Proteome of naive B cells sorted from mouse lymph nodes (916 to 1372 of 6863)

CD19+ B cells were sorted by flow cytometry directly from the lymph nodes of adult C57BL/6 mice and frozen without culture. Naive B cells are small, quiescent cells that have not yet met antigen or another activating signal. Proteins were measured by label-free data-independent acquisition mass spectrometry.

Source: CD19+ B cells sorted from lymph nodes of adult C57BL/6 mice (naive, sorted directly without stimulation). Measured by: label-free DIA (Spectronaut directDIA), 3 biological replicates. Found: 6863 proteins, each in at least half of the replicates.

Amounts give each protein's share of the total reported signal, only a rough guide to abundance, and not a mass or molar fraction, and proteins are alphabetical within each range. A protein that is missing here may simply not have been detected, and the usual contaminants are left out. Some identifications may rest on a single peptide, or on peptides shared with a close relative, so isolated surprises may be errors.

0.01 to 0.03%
gene,description
Aars1,"Alanine--tRNA ligase, cytoplasmic"
Abcf1,ATP-binding cassette sub-family F member 1
Ablim1,Actin-binding LIM protein 1
Acaa1a,"3-ketoacyl-CoA thiolase A, peroxisomal"
Acadm,"Medium-chain specific acyl-CoA dehydrogenase, mitochondrial"
Acads,"Short-chain specific acyl-CoA dehydrogenase, mitochondrial"
Acadvl,"Very long-chain specific acyl-CoA dehydrogenase, mitochondrial"
Acot9,"Acyl-coenzyme A thioesterase 9, mitochondrial"
Acss1,"Acetyl-coenzyme A synthetase 2-like, mitochondrial"
Acta1,"Actin, alpha skeletal muscle"
Actbl2,Beta-actin-like protein 2
Actr1a,Alpha-centractin
Adprh,ADP-ribosylhydrolase ARH1
Ago1,Protein argonaute-1
Ago2,Protein argonaute-2
Akap13,A-kinase anchor protein 13
Akr1a1,Aldo-keto reductase family 1 member A1
Aldh3a2,Aldehyde dehydrogenase family 3 member A2
Apbb1ip,Amyloid beta A4 precursor protein-binding family B member 1-interacting protein
Apeh,Acylamino-acid-releasing enzyme
Apobec3,DNA dC->dU-editing enzyme APOBEC-3
Aqr,RNA helicase aquarius
Arhgap1,Rho GTPase-activating protein 1
Arhgap30,Rho GTPase-activating protein 30
Arhgef6,Rho guanine nucleotide exchange factor 6
Arl8a,ADP-ribosylation factor-like protein 8A
Arvcf,Splicing regulator ARVCF
Atp5mg,"ATP synthase F(0) complex subunit g, mitochondrial"
Atp6v1b2,"V-type proton ATPase subunit B, brain isoform"
Bcap31,B-cell receptor-associated protein 31
Bclaf1,Bcl-2-associated transcription factor 1
Brd4,Bromodomain-containing protein 4
Btf3,Transcription factor BTF3
Bud31,Protein BUD31 homolog
Cacybp,Calcyclin-binding protein
Cast,Calpastatin
Cbfb,Core-binding factor subunit beta
Cbr1,Carbonyl reductase [NADPH] 1
Cd38,ADP-ribosyl cyclase/cyclic ADP-ribose hydrolase 1
Cdc37,Hsp90 co-chaperone Cdc37
Chd3,B1DNA helicase
Cherp,Calcium homeostasis endoplasmic reticulum protein
Chtop,Chromatin target of PRMT1 protein
Ckap5,Cytoskeleton-associated protein 5
Clint1,Clathrin interactor 1
Cops4,COP9 signalosome complex subunit 4
Cpne3,Copine-3
Cpsf1,Cleavage and polyadenylation specificity factor subunit 1
Cpsf3,Cleavage and polyadenylation specificity factor subunit 3
Cstf2,Cleavage stimulation factor subunit 2
Ctbp1,C-terminal-binding protein 1
Ctcf,Transcriptional repressor CTCF
Ctsz,Cathepsin Z
Dctn1,Dynactin subunit 1
Dctn2,Dynactin subunit 2
Ddx23,D3Z0RNA helicase
Ddx42,ATP-dependent RNA helicase DDX42
Ddx47,Probable ATP-dependent RNA helicase DDX47
Dis3,Exosome complex exonuclease RRP44
Dnm1l,Dynamin-1-like protein
Dusp28,Dual specificity phosphatase 28
Edc4,Enhancer of mRNA-decapping protein 4
Ehd4,EH domain-containing protein 4
Eif1,Eukaryotic translation initiation factor 1
Eif2s2,Eukaryotic translation initiation factor 2 subunit 2
Eif3f,Eukaryotic translation initiation factor 3 subunit F
Eif3i,Eukaryotic translation initiation factor 3 subunit I
Eif3m,Eukaryotic translation initiation factor 3 subunit M
Eif4g2,Eukaryotic translation initiation factor 4 gamma 2
Eif4h,Eukaryotic translation initiation factor 4H
Eif5,Eukaryotic translation initiation factor 5
Eif5b,Eukaryotic translation initiation factor 5B
Eif6,Eukaryotic translation initiation factor 6
Epb41l2,Band 4.1-like protein 2
Erap1,Endoplasmic reticulum aminopeptidase 1
Erh,Enhancer of rudimentary homolog
Erp44,Endoplasmic reticulum resident protein 44
Exosc10,Exosome complex component 10
Fam107b,Protein FAM107B
Fam98b,Protein FAM98B
Fkbp1a,Peptidyl-prolyl cis-trans isomerase FKBP1A
Fkbp3,Peptidyl-prolyl cis-trans isomerase FKBP3
Flii,Protein flightless-1 homolog
Ftl1,Ferritin light chain 1
Gars1,Glycine--tRNA ligase
Gga2,ADP-ribosylation factor-binding protein GGA2
Glg1,Golgi apparatus protein 1
Glo1,Lactoylglutathione lyase
Gls,"Glutaminase kidney isoform, mitochondrial"
Gmps,GMP synthase [glutamine-hydrolyzing]
Gnb2,Guanine nucleotide-binding protein G(I)/G(S)/G(T) subunit beta-2
Grhpr,Glyoxylate reductase/hydroxypyruvate reductase
Gtpbp4,GTP-binding protein 4
H2bc14,Histone H2B type 1-M
H2bc26,Histone H2B type 3-B
Haao,"3-hydroxyanthranilate 3,4-dioxygenase"
Hadh,"Hydroxyacyl-coenzyme A dehydrogenase, mitochondrial"
Heatr1,G3X9HEAT repeat-containing protein 1
Hint1,Adenosine 5'-monophosphoramidase HINT1
Huwe1,E3 ubiquitin-protein ligase HUWE1
Iars1,"Isoleucine--tRNA ligase, cytoplasmic"
Iars2,"Isoleucine--tRNA ligase, mitochondrial"
Ide,Insulin-degrading enzyme
Idh3b,Q91Isocitrate dehydrogenase
Ifi203,Interferon-activable protein 203
Ighd,A0A0A6Immunoglobulin heavy constant delta
Ik,Protein Red
Ikbkb,Inhibitor of nuclear factor kappa-B kinase subunit beta
Ikzf1,DNA-binding protein Ikaros
Impdh2,Inosine-5'-monophosphate dehydrogenase 2
Itgb2,Integrin beta-2
Itpr2,"Inositol 1,4,5-trisphosphate-gated calcium channel ITPR2"
Itsn2,Intersectin-2
Kmt5c,Histone-lysine N-methyltransferase KMT5C
Lactb,"Serine beta-lactamase-like protein LACTB, mitochondrial"
Lars1,"Leucine--tRNA ligase, cytoplasmic"
Lman2,Vesicular integral-membrane protein VIP36
Lonp1,"Lon protease homolog, mitochondrial"
Lpxn,Leupaxin
Lsm2,U6 snRNA-associated Sm-like protein LSm2
Lsm6,U6 snRNA-associated Sm-like protein LSm6
Luc7l3,Luc7-like protein 3
M6pr,Cation-dependent mannose-6-phosphate receptor
Map2k2,Dual specificity mitogen-activated protein kinase kinase 2
Mat2a,S-adenosylmethionine synthase isoform type-2
Mbnl1,Muscleblind-like protein 1
Mlec,Malectin
Mogs,Mannosyl-oligosaccharide glucosidase
Morc3,MORC family CW-type zinc finger protein 3
Mri1,Methylthioribose-1-phosphate isomerase
Mrps25,Small ribosomal subunit protein mS25
Mtdh,Protein LYRIC
Mvp,Major vault protein
Myg1,MYG1 exonuclease
Myh4,Myosin-4
Naa15,"N-alpha-acetyltransferase 15, NatA auxiliary subunit"
Nampt,Nicotinamide phosphoribosyltransferase
Napa,Alpha-soluble NSF attachment protein
Nars1,"Asparagine--tRNA ligase, cytoplasmic"
Nat10,RNA cytidine acetyltransferase
Ncf2,Neutrophil cytosol factor 2
Ndufa10,"NADH dehydrogenase [ubiquinone] 1 alpha subcomplex subunit 10, mitochondrial"
Ndufa4,Cytochrome c oxidase subunit NDUFA4
Ndufa9,"NADH dehydrogenase [ubiquinone] 1 alpha subcomplex subunit 9, mitochondrial"
Ndufs3,"NADH dehydrogenase [ubiquinone] iron-sulfur protein 3, mitochondrial"
Ndufv1,"NADH dehydrogenase [ubiquinone] flavoprotein 1, mitochondrial"
Nrdc,Nardilysin
Nucks1,Nuclear ubiquitous casein and cyclin-dependent kinase substrate 1
Nup155,Nuclear pore complex protein Nup155
Nup98,Nuclear pore complex protein Nup98-Nup96
Ola1,Obg-like ATPase 1
Otub1,Ubiquitin thioesterase OTUB1
Pabpn1,Polyadenylate-binding protein 2
Pafah1b3,Platelet-activating factor acetylhydrolase IB subunit alpha1
Parp3,Protein mono-ADP-ribosyltransferase PARP3
Pax5,Paired box protein Pax-5
Pcnp,PEST proteolytic signal-containing nuclear protein
Pdcd11,Protein RRP5 homolog
Pdp1,"[Pyruvate dehydrogenase [acetyl-transferring]]-phosphatase 1, mitochondrial"
Pgap1,GPI inositol-deacylase
Pik3r4,Phosphoinositide 3-kinase regulatory subunit 4
Pnn,Pinin
Ppid,Peptidyl-prolyl cis-trans isomerase D
Ppm1g,Protein phosphatase 1G
Ppp1r12a,Protein phosphatase 1 regulatory subunit 12A
Ppp2r2a,Serine/threonine-protein phosphatase 2A 55 kDa regulatory subunit B alpha isoform
Ppp6c,Serine/threonine-protein phosphatase 6 catalytic subunit
Ppp6r1,Serine/threonine-protein phosphatase 6 regulatory subunit 1
Prkacb,cAMP-dependent protein kinase catalytic subunit beta
Prkcsh,Glucosidase 2 subunit beta
Prpf4,U4/U6 small nuclear ribonucleoprotein Prp4
Prpf40a,Pre-mRNA-processing factor 40 homolog A
Prrc2c,Protein PRRC2C
Psmb9,Proteasome subunit beta type-9
Psmd14,26S proteasome non-ATPase regulatory subunit 14
Psmd4,26S proteasome non-ATPase regulatory subunit 4
Pspc1,Paraspeckle component 1
Ptbp2,Polypyrimidine tract-binding protein 2
Pxk,PX domain-containing protein kinase-like protein
Pycard,Apoptosis-associated speck-like protein containing a CARD
Q9D937,Uncharacterized protein C11orf98 homolog
Rab1a,Ras-related protein Rab-1A
Rab2a,Ras-related protein Rab-2A
Rab4b,Ras-related protein Rab-4B
Rab5c,Ras-related protein Rab-5C
Rabep2,Rab GTPase-binding effector protein 2
Rap1b,Ras-related protein Rap-1b
Rap1gds1,Rap1 GTPase-GDP dissociation stimulator 1
Rassf2,Ras association domain-containing protein 2
Rbm19,Probable RNA-binding protein 19
Rcsd1,CapZ-interacting protein
Rnps1,RNA-binding protein with serine-rich domain 1
Rpl18,Large ribosomal subunit protein eL18
Rpl32,Large ribosomal subunit protein eL32
Rpl36a,Large ribosomal subunit protein eL42
Rps6ka3,Ribosomal protein S6 kinase alpha-3
Rrbp1,Ribosome-binding protein 1
Rsl1d1,Ribosomal L1 domain-containing protein 1
RtcA,RNA 3'-terminal phosphate cyclase
Sacm1l,Phosphatidylinositol-3-phosphatase SAC1
Sap18,Histone deacetylase complex subunit SAP18
Sar1b,Small COPII coat GTPase SAR1B
Sec11a,Signal peptidase complex catalytic subunit SEC11A
Sec23b,Protein transport protein Sec23B
Sfn,14-3-3 protein sigma
Sgpl1,Sphingosine-1-phosphate lyase 1
Sin3a,Paired amphipathic helix protein Sin3a
Smarcd2,SWI/SNF-related matrix-associated actin-dependent regulator of chromatin subfamily D member 2
Smg1,Serine/threonine-protein kinase SMG1
Snrnp40,U5 small nuclear ribonucleoprotein 40 kDa protein
Snrpg,Small nuclear ribonucleoprotein G
Snx3,Sorting nexin-3
Snx9,Sorting nexin-9
Srp72,F8Signal recognition particle subunit SRP72
Srsf10,Serine/arginine-rich splicing factor 10
Srsf5,Serine/arginine-rich splicing factor 5
Stag2,Cohesin subunit SA-2
Stat5b,Signal transducer and activator of transcription 5B
Sting1,Stimulator of interferon genes protein
Strn,Striatin
Sugt1,Protein SGT1 homolog
Themis2,Protein THEMIS2
Tmc5,Transmembrane channel-like protein 5
Tmed10,Transmembrane emp24 domain-containing protein 10
Tmx3,Protein disulfide-isomerase TMX3
Tomm70,Mitochondrial import receptor subunit TOM70
Tpd52,Tumor protein D52
Trrap,Transformation/transcription domain-associated protein
Tsnax,Translin-associated protein X
Tubb6,Tubulin beta-6 chain
Txnl1,Thioredoxin-like protein 1
Uqcrfs1,"Cytochrome b-c1 complex subunit Rieske, mitochondrial"
Usp24,Ubiquitin carboxyl-terminal hydrolase 24
Vac14,Protein VAC14 homolog
Wasf2,Actin-binding protein WASF2
Wdr5,WD repeat-containing protein 5
Wipf1,WAS/WASL-interacting protein family member 1
Yars1,"Tyrosine--tRNA ligase, cytoplasmic"
Zdbf2,DBF4-type zinc finger-containing protein 2 homolog
Znf207,BUB3-interacting and GLEBS motif-containing protein ZNF207
Znf22,Zinc finger protein 22

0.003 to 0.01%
gene,description
Aco1,Cytoplasmic aconitate hydratase
Acyp1,Acylphosphatase-1
Adk,Adenosine kinase
Adss2,Adenylosuccinate synthetase isozyme 2
Afg2a,ATPase family gene 2 protein homolog A
Aimp1,Aminoacyl tRNA synthase complex-interacting multifunctional protein 1
Aip,AH receptor-interacting protein
Akap8,A-kinase anchor protein 8
Aldh18a1,Delta-1-pyrroline-5-carboxylate synthase
Aldh4a1,"Delta-1-pyrroline-5-carboxylate dehydrogenase, mitochondrial"
Ap1g2,AP-1 complex subunit gamma-like 2
Ap3b1,AP-3 complex subunit beta-1
Ap3d1,AP-3 complex subunit delta-1
Apoa1,Apolipoprotein A-I
Aprt,Adenine phosphoribosyltransferase
Arf4,ADP-ribosylation factor 4
Arf6,ADP-ribosylation factor 6
Arfgef1,Brefeldin A-inhibited guanine nucleotide-exchange protein 1
Arhgef2,Rho guanine nucleotide exchange factor 2
Arl6ip5,PRA1 family protein 3
Armc10,Armadillo repeat-containing protein 10
Atp2a2,Sarcoplasmic/endoplasmic reticulum calcium ATPase 2
Atp5me,"ATP synthase F(0) complex subunit e, mitochondrial"
Atp6v0c,V-type proton ATPase 16 kDa proteolipid subunit c
Atxn2l,Ataxin-2-like protein
Blmh,Bleomycin hydrolase
Blvra,Biliverdin reductase A
Bpnt1,"3'(2'),5'-bisphosphate nucleotidase 1"
Casp1,Caspase-1
Casp8,Caspase-8
Cd37,Leukocyte antigen CD37
Cdc73,Parafibromin
Cdkn2aip,CDKN2A-interacting protein
Chmp4b,Charged multivesicular body protein 4b
Cisd2,CDGSH iron-sulfur domain-containing protein 2
Ckap4,Cytoskeleton-associated protein 4
Copg2,Coatomer subunit gamma-2
Crkl,Crk-like protein
Csnk2a1,Casein kinase II subunit alpha
Csrp1,Cysteine and glycine-rich protein 1
Cstf1,Cleavage stimulation factor subunit 1
Cstf3,Cleavage stimulation factor subunit 3
Ctnnbl1,Beta-catenin-like protein 1
Cutc,Copper homeostasis protein cutC homolog
Cybb,NADPH oxidase 2
Dbi,Acyl-CoA-binding protein
Ddx18,ATP-dependent RNA helicase DDX18
Ddx19a,ATP-dependent RNA helicase DDX19A
Dhx38,Q80RNA helicase
Dido1,Death-inducer obliterator 1
Dnajc7,DnaJ homolog subfamily C member 7
Dnttip2,Deoxynucleotidyltransferase terminal-interacting protein 2
Dok3,Docking protein 3
Dpf2,Zinc finger protein ubi-d4
Dpm1,Dolichol-phosphate mannosyltransferase subunit 1
Echs1,"Enoyl-CoA hydratase, mitochondrial"
Ecpas,Proteasome adapter and scaffold protein ECM29
Edf1,Endothelial differentiation-related factor 1
Eed,Polycomb protein EED
Eefsec,Selenocysteine-specific elongation factor
Ehd3,EH domain-containing protein 3
Eif3g,Eukaryotic translation initiation factor 3 subunit G
Eif3h,Eukaryotic translation initiation factor 3 subunit H
Eps15l1,Epidermal growth factor receptor substrate 15-like 1
Etf1,Eukaryotic peptide chain release factor subunit 1
Fau,Ubiquitin-like FUBI-ribosomal protein eS30 fusion protein
Fcer2,Low affinity immunoglobulin epsilon Fc receptor
Flnb,Filamin-B
Gabpa,GA-binding protein alpha chain
Gatad2b,Transcriptional repressor p66-beta
Gbp3,Guanylate-binding protein 3
Gmip,GEM-interacting protein
Gripap1,GRIP1-associated protein 1
H2-DMa,"Class II histocompatibility antigen, M alpha chain"
H2-DMb1,"Class II histocompatibility antigen, M beta 1 chain"
Herc4,Probable E3 ubiquitin-protein ligase HERC4
Hexb,Beta-hexosaminidase subunit beta
Hgs,Hepatocyte growth factor-regulated tyrosine kinase substrate
Hmgcl,"Hydroxymethylglutaryl-CoA lyase, mitochondrial"
Hmgn1,Non-histone chromosomal protein HMG-14
Hmox2,Heme oxygenase 2
Hsd17b11,Estradiol 17-beta-dehydrogenase 11
Hsd17b12,Very-long-chain 3-oxoacyl-CoA reductase
Idh1,Isocitrate dehydrogenase [NADP] cytoplasmic
Ifi35,Interferon-induced 35 kDa protein homolog
Ipo7,Importin-7
Irf8,Interferon regulatory factor 8
Irgm1,Immunity-related GTPase family M protein 1
Ist1,IST1 homolog
Isyna1,Inositol-3-phosphate synthase 1
Itgal,Integrin alpha-L
Itih2,Inter-alpha-trypsin inhibitor heavy chain H2
Jup,Junction plakoglobin
Kdm2a,Lysine-specific demethylase 2A
Kmo,Kynurenine 3-monooxygenase
Kynu,Kynureninase
Lgals1,Galectin-1
Lgals9,Galectin-9
Lrba,Lipopolysaccharide-responsive and beige-like anchor protein
Lrrfip1,Leucine-rich repeat flightless-interacting protein 1
Lsm8,U6 snRNA-associated Sm-like protein LSm8
Manf,Mesencephalic astrocyte-derived neurotrophic factor
Mcm3,DNA replication licensing factor MCM3
Mcm5,DNA replication licensing factor MCM5
Mcm6,DNA replication licensing factor MCM6
Mcm7,DNA replication licensing factor MCM7
Msh2,DNA mismatch repair protein Msh2
Msh6,DNA mismatch repair protein Msh6
Mta3,Metastasis-associated protein MTA3
Mtarc2,Mitochondrial amidoxime reducing component 2
Ndufa8,NADH dehydrogenase [ubiquinone] 1 alpha subcomplex subunit 8
Ndufb10,NADH dehydrogenase [ubiquinone] 1 beta subcomplex subunit 10
Ndufs2,"NADH dehydrogenase [ubiquinone] iron-sulfur protein 2, mitochondrial"
Nfrkb,Nuclear factor related to kappa-B-binding protein
Nhp2,H/ACA ribonucleoprotein complex subunit 2
Nipbl,Nipped-B-like protein
Npepl1,Probable aminopeptidase NPEPL1
Npm3,Nucleoplasmin-3
Nucb1,Nucleobindin-1
Nudc,Nuclear migration protein nudC
Nup107,Nuclear pore complex protein Nup107
Nup133,Nuclear pore complex protein Nup133
Nup153,Nuclear pore complex protein Nup153
Ogt,UDP-N-acetylglucosamine--peptide N-acetylglucosaminyltransferase 110 kDa subunit
Opa1,"Dynamin-like GTPase OPA1, mitochondrial"
Pcif1,mRNA (2'-O-methyladenosine-N(6)-)-methyltransferase
Pcmt1,Protein-L-isoaspartate(D-aspartate) O-methyltransferase
Pfkp,"ATP-dependent 6-phosphofructokinase, platelet type"
Pgp,Glycerol-3-phosphate phosphatase
Phf5a,PHD finger-like domain-containing protein 5A
Phip,PH-interacting protein
Plpbp,Pyridoxal phosphate homeostasis protein
Pmm2,Phosphomannomutase 2
Polr2e,"DNA-directed RNA polymerases I, II, and III subunit RPABC1"
Ppa1,Inorganic pyrophosphatase
Ppp1cb,Serine/threonine-protein phosphatase PP1-beta catalytic subunit
Pqbp1,Polyglutamine-binding protein 1
Prpf3,U4/U6 small nuclear ribonucleoprotein Prp3
Psmd7,26S proteasome non-ATPase regulatory subunit 7
Psmd8,26S proteasome non-ATPase regulatory subunit 8
Pum3,Pumilio homolog 3
Purb,Transcriptional regulator protein Pur-beta
Qdpr,Dihydropteridine reductase
Rab10,Ras-related protein Rab-10
Rab18,Ras-related protein Rab-18
Rab8a,Ras-related protein Rab-8A
Rad23b,UV excision repair protein RAD23 homolog B
Ralgps2,Ras-specific guanine nucleotide-releasing factor RalGPS2
Ranbp3,Ran-binding protein 3
Rasal3,RAS protein activator like-3
Rbbp7,Histone-binding protein RBBP7
Rbmxl1,"RNA binding motif protein, X-linked-like-1"
Rela,Transcription factor p65
Ripor2,Rho family-interacting cell polarization regulator 2
Rnmt,mRNA cap guanine-N(7) methyltransferase
Rock1,Rho-associated protein kinase 1
Rpap1,RNA polymerase II-associated protein 1
Rps27a,Ubiquitin-ribosomal protein eS31 fusion protein
Rps29,Small ribosomal subunit protein uS14
Rufy1,RUN and FYVE domain-containing protein 1
Safb2,Scaffold attachment factor B2
Sars2,"Serine--tRNA ligase, mitochondrial"
Sash3,SAM and SH3 domain-containing protein 3
Sbds,Ribosome maturation protein SBDS
Scfd1,Sec1 family domain-containing protein 1
Sec13,Protein SEC13 homolog
Sec22b,Vesicle-trafficking protein SEC22b
Sec61a1,Protein transport protein Sec61 subunit alpha isoform 1
Sephs1,"Selenide, water dikinase 1"
Septin6,Septin-6
Sfxn1,Sideroflexin-1
Skp1,S-phase kinase-associated protein 1
Slc44a2,Choline transporter-like protein 2
Smarce1,SWI/SNF-related matrix-associated actin-dependent regulator of chromatin subfamily E member 1
Snap29,Synaptosomal-associated protein 29
Snrpb2,U2 small nuclear ribonucleoprotein B''
Spag7,Sperm-associated antigen 7
Spag9,C-Jun-amino-terminal kinase-interacting protein 4
Srp68,Signal recognition particle subunit SRP68
Srsf6,Serine/arginine-rich splicing factor 6
Ssbp1,"Single-stranded DNA-binding protein, mitochondrial"
Stag1,Cohesin subunit SA-1
Stat6,Signal transducer and transcription activator 6
Stk3,Serine/threonine-protein kinase 3
Stoml2,"Stomatin-like protein 2, mitochondrial"
Strap,Serine-threonine kinase receptor-associated protein
Stt3a,Dolichyl-diphosphooligosaccharide--protein glycosyltransferase subunit STT3A
Stx7,Syntaxin-7
Surf4,Surfeit locus protein 4
Tbc1d1,TBC1 domain family member 1
Tbc1d10c,Carabin
Tchp,Trichoplein keratin filament-binding protein
Thoc2,THO complex subunit 2
Tmed9,Transmembrane emp24 domain-containing protein 9
Tmem43,Transmembrane protein 43
Tut4,Terminal uridylyltransferase 4
Txndc5,Thioredoxin domain-containing protein 5
Txnrd1,"Thioredoxin reductase 1, cytoplasmic"
Uap1l1,UDP-N-acetylhexosamine pyrophosphorylase-like protein 1
Uba7,Ubiquitin-like modifier-activating enzyme 7
Ubap2l,Ubiquitin-associated protein 2-like
Ube2m,NEDD8-conjugating enzyme Ubc12
Ugp2,UTP--glucose-1-phosphate uridylyltransferase
Uqcrh,"Cytochrome b-c1 complex subunit 6, mitochondrial"
Usp15,Ubiquitin carboxyl-terminal hydrolase 15
Vps26a,Vacuolar protein sorting-associated protein 26A
Vps4b,Vacuolar protein sorting-associated protein 4B
Vrk3,Serine/threonine-protein kinase VRK3
Wbp11,WW domain-binding protein 11
Wdr82,WD repeat-containing protein 82
Xab2,Pre-mRNA-splicing factor SYF1
Xpnpep1,Xaa-Pro aminopeptidase 1
Xpo7,Exportin-7
Xrcc5,X-ray repair cross-complementing protein 5
Xrcc6,X-ray repair cross-complementing protein 6
Zc3hav1,Zinc finger CCCH-type antiviral protein 1